rpl29 (Large ribosomal subunit protein eL29) in Schizosaccharomyces pombe

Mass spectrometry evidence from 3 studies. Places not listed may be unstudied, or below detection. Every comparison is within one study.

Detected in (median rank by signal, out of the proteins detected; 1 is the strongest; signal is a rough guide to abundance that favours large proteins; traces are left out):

- cultured cells; rank 990 of 1800 (2 studies, 680 to 1300)

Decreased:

- Schizosaccharomyces pombe whole-cell lysates; phosphate-free medium for 8 h vs before starvation: 2.4×
- Schizosaccharomyces pombe whole-cell lysates; phosphate-free medium for 12 h vs before starvation: 3.8×
- Schizosaccharomyces pombe whole-cell lysates; phosphate-free medium for 24 h vs before starvation: 5.1×